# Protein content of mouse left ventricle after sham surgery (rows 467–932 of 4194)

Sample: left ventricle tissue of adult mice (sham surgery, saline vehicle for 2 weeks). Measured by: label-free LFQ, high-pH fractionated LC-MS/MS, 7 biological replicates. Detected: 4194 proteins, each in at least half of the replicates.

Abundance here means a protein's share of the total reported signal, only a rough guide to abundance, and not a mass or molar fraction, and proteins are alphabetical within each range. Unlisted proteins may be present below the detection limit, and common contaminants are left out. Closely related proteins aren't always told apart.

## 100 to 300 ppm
  Abcb8 [Q9CXJ4]
  Acaa1a/Acaa1b [Q921H8]
  Acad9 [Q8JZN5]
  Aco1 [P28271]
  Acot1 [O55137]
  Acot9 [Q9R0X4]
  Acox1 [Q9R0H0]
  Acp6 [Q8BP40]
  Acsf2 [Q8VCW8]
  Actr3 [Q99JY9]
  Acyp2 [P56375]
  Adhfe1 [Q8R0N6]
  Adsl [P54822]
  Afg1l [Q3V384]
  Ahcy [P50247]
  Aimp1 [P31230]
  Ak4 [Q9WUR9]
  Akr1a1 [Q9JII6]
  Ank2 [Q8C8R3]
  Anp32a [O35381]
  Anxa1 [P10107]
  Anxa11 [P97384]
  Anxa3 [O35639]
  Anxa7 [Q07076]
  Apip [Q9WVQ5]
  Apoh [Q01339]
  Apoo [Q9DCZ4]
  Asrgl1 [Q8C0M9]
  Atad1 [Q9D5T0]
  Atic [Q9CWJ9]
  Atox1 [O08997]
  Atp5mk [Q78IK2]
  Bckdhb [Q6P3A8]
  Bcl2l13 [P59017]
  Blvrb [Q923D2]
  Bola3 [Q8CEI1]
  Bphl [Q8R164]
  Bpnt1 [Q9Z0S1]
  C4b [P01029]
  Cacna2d1 [O08532]
  Camk2d [Q6PHZ2]
  Cand2 [Q6ZQ73]
  Canx [P35564]
  Cap1 [P40124]
  Capza2 [P47754]
  Cast [P51125]
  Cav1 [P49817]
  Ccdc90b [Q8C3X2]
  Cdc42 [P60766]
  Cdh13 [Q9WTR5]
  Ces1c [P23953]
  Cfb [P04186]
  Chchd2 [Q9D1L0]
  Cisd3 [B1AR13]
  Clic4 [Q9QYB1]
  Clu [Q06890]
  Cluh [Q5SW19]
  Cnbp [P53996]
  Cndp2 [Q9D1A2]
  Cobll1 [Q3UMF0]
  Cops4 [O88544]
  Coq5 [Q9CXI0]
  Coq7 [P97478]
  Cox6a1 [P43024]
  Cox7a1 [P56392]
  Cox7c [P17665]
  Cp [Q61147]
  Crip1 [P63254]
  Csrp1 [P97315]
  Csrp2 [P97314]
  Cttn [Q60598]
  Dag1 [Q62165]
  Dars1 [Q922B2]
  Dctn1 [O08788]
  Dctn2 [Q99KJ8]
  Ddx1 [Q91VR5]
  Dglucy [Q8BH86]
  Dlg1 [Q811D0]
  Dnaja2 [Q9QYJ0]
  Dnaja3 [Q99M87]
  Dnpep [Q9Z2W0]
  Dstn [Q9R0P5]
  Dync1li1 [Q8R1Q8]
  Dysf [Q9ESD7]
  Eea1 [Q8BL66]
  Eef1a1 [P10126]
  Eef1b [O70251]
  Eif3a [P23116]
  Eif4a2 [P10630]
  Eif4g1 [Q6NZJ6]
  Elob [P62869]
  Eloc [P83940]
  Endog [O08600]
  Ethe1 [Q9DCM0]
  Ezr [P26040]
  Fabp5 [Q05816]
  Fahd1 [Q8R0F8]
  Fahd2a [Q3TC72]
  Fam136a [Q9CR98]
  Fblim1 [Q71FD7]
  Fbn1 [Q61554]
  Fech [P22315]
  Fkbp1a [P26883]
  Fkbp4 [P30416]
  Flnb [Q80X90]
  Fth1 [P09528]
  Fundc2 [Q9D6K8]
  Fxr1 [Q61584]
  Gars1 [Q9CZD3]
  Gart [Q64737]
  Gbe1 [Q9D6Y9]
  Gcdh [Q60759]
  Glrx3 [Q9CQM9]
  Glrx5 [Q80Y14]
  Glul [P15105]
  Gmpr [Q9DCZ1]
  Gnai2 [P08752]
  Gnb2 [P62880]
  Gpx4 [O70325]
  Gsn [P13020]
  Gsta4 [P24472]
  Gstz1 [Q9WVL0]
  Gyg1 [Q9R062]
  H3c2 [P84228]
  H4c1 [P62806]
  Hagh [Q99KB8]
  Hccs [P53702]
  Hdhd2 [Q3UGR5]
  Hdlbp [Q8VDJ3]
  Hmgcl [P38060]
  Hnrnpa1 [P49312]
  Hnrnpa3 [Q8BG05]
  Hnrnpu [Q8VEK3]
  Hscb [Q8K3A0]
  Hsd17b4 [P51660]
  Hsd17b8 [P50171]
  Hspa4l [P48722]
  Hsph1 [Q61699]
  Iba57 [Q8CAK1]
  Igkc [P01837]
  Ilk [O55222]
  Itgb1 [P09055]
  Itih4 [A6X935]
  Itpa [Q9D892]
  Jup [Q02257]
  Kars1 [Q99MN1]
  Kif5b [Q61768]
  Kpnb1 [P70168]
  Kyat3 [Q71RI9]
  L2hgdh [Q91YP0]
  Lamb2 [Q61292]
  Lims1 [Q99JW4]
  Lmnb1 [P14733]
  Lpl [P11152]
  Lta4h [P24527]
  Lypla1 [P97823]
  Mapre2 [Q8R001]
  Mapt [P10637]
  Mcee [Q9D1I5]
  Me1 [P06801]
  Mecr [Q9DCS3]
  Mfn1 [Q811U4]
  Micos10 [Q7TNS2]
  Mix23 [Q8R3Q6]
  Mlycd [Q99J39]
  Mmaa [Q8C7H1]
  Mmab [Q9D273]
  Mpc2 [Q9D023]
  Mpi [Q924M7]
  Mrrf [Q9D6S7]
  Msra [Q9D6Y7]
  Msrb2 [Q78J03]
  Mt1 [P02802]
  Mtap [Q9CQ65]
  Mthfd1 [Q922D8]
  Mtx2 [O88441]
  Mup1 [P11588]
  Mvp [Q9EQK5]
  Mypn [Q5DTJ9]
  Nap1l4 [Q78ZA7]
  Naxd [Q9CZ42]
  Naxe [Q8K4Z3]
  Nceh1 [Q8BLF1]
  Ncl [P09405]
  Ndufa1 [O35683]
  Ndufa11 [Q9D8B4]
  Ndufb11 [O09111]
  Ndufb6 [Q3UIU2]
  Ndufb8 [Q9D6J5]
  Ndufv3 [Q8BK30]
  Nfs1 [Q9Z1J3]
  Nfu1 [Q9QZ23]
  Nherf2 [Q9JHL1]
  Nid1 [P10493]
  Nit2 [Q9JHW2]
  Nono [Q99K48]
  Nqo1 [Q64669]
  Nqo2 [Q9JI75]
  Nrap [Q80XB4]
  Nsfl1c [Q9CZ44]
  Nt5c3a [Q9D020]
  Nucb1 [Q02819]
  Ociad1 [Q9CRD0]
  Ola1 [Q9CZ30]
  Opa3 [Q505D7]
  Orm1 [Q60590]
  Osbp [Q3B7Z2]
  Oxnad1 [Q8VE38]
  Pabpc1 [P29341]
  Pacsin2 [Q9WVE8]
  Pafah1b1 [P63005]
  Pcmt1 [P23506]
  Pdia6 [Q922R8]
  Pdk1 [Q8BFP9]
  Pdk2 [Q9JK42]
  Pdk4 [O70571]
  Pdlim1 [O70400]
  Perm1 [Q149B8]
  Pfkl [P12382]
  Pfkp [Q9WUA3]
  Pgam1 [Q9DBJ1]
  Pgd [Q9DCD0]
  Pgls [Q9CQ60]
  Pgm5 [Q8BZF8]
  Pgp [Q8CHP8]
  Phpt1 [Q9DAK9]
  Pitrm1 [Q8K411]
  Pmpcb [Q9CXT8]
  Pnpt1 [Q8K1R3]
  Ppa1 [Q9D819]
  Ppib [P24369]
  Ppid [Q9CR16]
  Ppip5k2 [Q6ZQB6]
  Ppp1ca [P62137]
  Ppp1r3a [Q99MR9]
  Prdx4 [O08807]
  Prkaca [P05132]
  Prkar1a [Q9DBC7]
  Prkar2a [P12367]
  Prxl2b [Q9DB60]
  Psma1 [Q9R1P4]
  Psma2 [P49722]
  Psma3 [O70435]
  Psma4 [Q9R1P0]
  Psma5 [Q9Z2U1]
  Psma6 [Q9QUM9]
  Psma7 [Q9Z2U0]
  Psmc1 [P62192]
  Psmc2 [P46471]
  Psmc3 [O88685]
  Psmc4 [P54775]
  Psmc5 [P62196]
  Psmc6 [P62334]
  Psmd11 [Q8BG32]
  Psmd12 [Q9D8W5]
  Psmd2 [Q8VDM4]
  Psmd7 [P26516]
  Psme1 [P97371]
  Ptges2 [Q8BWM0]
  Ptgr2 [Q8VDQ1]
  Ptgr3 [Q8BGC4]
  Ptpn11 [P35235]
  Pura [P42669]
  Qdpr [Q8BVI4]
  Rab10 [P61027]
  Rab11b/Rab11a [P46638]
  Rab1a [P62821]
  Rab7a [P51150]
  Rac1/Rac3 [P63001]
  Rack1 [P68040]
  Ran [P62827]
  Ranbp2 [Q9ERU9]
  Rap1b [Q99JI6]
  Rars1 [Q9D0I9]
  Rdx [P26043]
  Rhoc [Q62159]
  Rmdn1 [Q9DCV4]
  Rock2 [P70336]
  Rpl10a [P53026]
  Rpl11 [Q9CXW4]
  Rpl12 [P35979]
  Rpl13 [P47963]
  Rpl13a [P19253]
  Rpl14 [Q9CR57]
  Rpl15 [Q9CZM2]
  Rpl17 [Q9CPR4]
  Rpl18 [P35980]
  Rpl18a [P62717]
  Rpl19 [P84099]
  Rpl21 [O09167]
  Rpl22 [P67984]
  Rpl23a [P62751]
  Rpl24 [Q8BP67]
  Rpl26 [P61255]
  Rpl27 [P61358]
  Rpl27a [P14115]
  Rpl28 [P41105]
  Rpl29 [P47915]
  Rpl3 [P27659]
  Rpl30 [P62889]
  Rpl31 [P62900]
  Rpl32 [P62911]
  Rpl34 [Q9D1R9]
  Rpl35 [Q6ZWV7]
  Rpl35a [O55142]
  Rpl37a [P61514]
  Rplp0 [P14869]
  Rplp1 [P47955]
  Rps11 [P62281]
  Rps12 [P63323]
  Rps13 [P62301]
  Rps14 [P62264]
  Rps16 [P14131]
  Rps17 [P63276]
  Rps18 [P62270]
  Rps20 [P60867]
  Rps23 [P62267]
  Rps25 [P62852]
  Rps28 [P62858]
  Rps5 [P97461]
  Rps6 [P62754]
  Rps7 [P62082]
  Rrbp1 [Q99PL5]
  Rtcb [Q99LF4]
  Rtn2 [O70622]
  S100a1 [P56565]
  S100a10 [P08207]
  Samm50 [Q8BGH2]
  Sccpdh [Q8R127]
  Sdr39u1 [Q5M8N4]
  Septin2 [P42208]
  Septin7 [O55131]
  Serbp1 [Q9CY58]
  Serpina1b [P22599]
  Serpinh1 [P19324]
  Sfpq [Q8VIJ6]
  Sgcd [P82347]
  Slc25a20 [Q9Z2Z6]
  Slc8a1 [P70414]
  Slirp [Q9D8T7]
  Smpx [Q9DC77]
  Snd1 [Q78PY7]
  Snta1 [Q61234]
  Speg [Q62407]
  Sqor [Q9R112]
  St13 [Q99L47]
  Suox [Q8R086]
  Syncrip [Q7TMK9]
  Tfam [P40630]
  Timm10 [P62073]
  Timm13 [P62075]
  Timm8a1 [Q9WVA2]
  Timm9 [Q9WV98]
  Tkt [P40142]
  Tln2 [Q71LX4]
  Tmsb4x [P20065]
  Tomm70 [Q9CZW5]
  Tpm3 [P21107]
  Tsfm [Q9CZR8]
  Tubb5 [P99024]
  Ube2l3 [P68037]
  Ube2n [P61089]
  Ube2v1 [Q9CZY3]
  Uchl3 [Q9JKB1]
  Uqcr10 [Q8R1I1]
  Usp5 [P56399]
  Vapa [Q9WV55]
  Wars1 [P32921]
  Xdh [Q00519]
  Xirp1 [O70373]
  Xrcc1 [Q60596]
  Yars1 [Q91WQ3]
  Ybx1 [P62960]
  Ywhab [Q9CQV8]
  Ywhah [P68510]
  Ywhaq [P68254]
  Zfp82 [Q6P9Y7]

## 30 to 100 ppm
  Acad11 [Q80XL6]
  Acot7 [Q91V12]
  Acsf3 [Q3URE1]
  Actr1a [P61164]
  Aldh9a1 [Q9JLJ2]
  Ap1b1 [O35643]
  Apobec2 [Q9WV35]
  Art3 [Q8R2G4]
  Atpaf1 [Q811I0]
  B2m [P01887]
  Bcam [Q9R069]
  Calu [O35887]
  Cap2 [Q9CYT6]
  Capzb [P47757]
  Cdh2 [P15116]
  Ckap4 [Q8BMK4]
  Cltb [Q6IRU5]
  Cmbl [Q8R1G2]
  Cmya5 [Q70KF4]
  Col6a1 [Q04857]
  Copa [Q8CIE6]
  Cops2 [P61202]
  Ctsb [P10605]
  Cyb5a [P56395]
  Ddx3y [Q62095]
  Ddx5 [Q61656]
  Dnaja4 [Q9JMC3]
  Dpysl3 [Q62188]
  Dst [Q91ZU6]
  Dync1i2 [O88487]
  Eif1 [P48024]
  Eif2s3x [Q9Z0N1]
  Eif4a1 [P60843]
  Etfrf1 [Q91V16]
  Fyco1 [Q8VDC1]
  G3bp1 [P97855]
  Gng5 [Q80SZ7]
  Golga4 [Q91VW5]
  Gpc1 [Q9QZF2]
  H1-5 [P43276]
  Hnrnpab [Q99020]
  Hnrnpd [Q60668]
  Hnrnpl [Q8R081]
  Hnrnpm [Q9D0E1]
  Hspb2 [Q99PR8]
  Iscu [Q9D7P6]
  Itga7 [Q61738]
  Klhl41 [A2AUC9]
  Kyat1 [Q8BTY1]
  Lipe [P54310]
  Lmcd1 [Q8VEE1]
  Lum [P51885]
  Lyrm7 [Q9DA03]
  Macf1 [Q9QXZ0]
  Micos13 [Q8R404]
  Mrpl1 [Q99N96]
  Nadk2 [Q8C5H8]
  Ndufaf2 [Q59J78]
  Ndufaf4 [Q9D1H6]
  Nexn [Q7TPW1]
  Nme1 [P15532]
  Nmnat3 [Q99JR6]
  Nutf2 [P61971]
  Oxsm [Q9D404]
  Pacsin3 [Q99JB8]
  Pakap [O54931]
  Palmd [Q9JHU2]
  Pdia4 [P08003]
  Ppp1r7 [Q3UM45]
  Psmb2 [Q9R1P3]
  Psmd1 [Q3TXS7]
  Psmd13 [Q9WVJ2]
  Psmd4 [O35226]
  Ptges3 [Q9R0Q7]
  Ptma [P26350]
  Qars1 [Q8BML9]
  Rpn1 [Q91YQ5]
  Rps15a [P62245]
  Rps26 [P62855]
  Sec31a [Q3UPL0]
  Sgcb [P82349]
  Shmt2 [Q9CZN7]
  Sorbs1 [Q62417]
  Tango2 [P54797]
  Timm50 [Q9D880]
  Timm8b [P62077]
  Tnni3k [Q5GIG6]
  Trim54 [Q9ERP3]
  Txnl1 [Q8CDN6]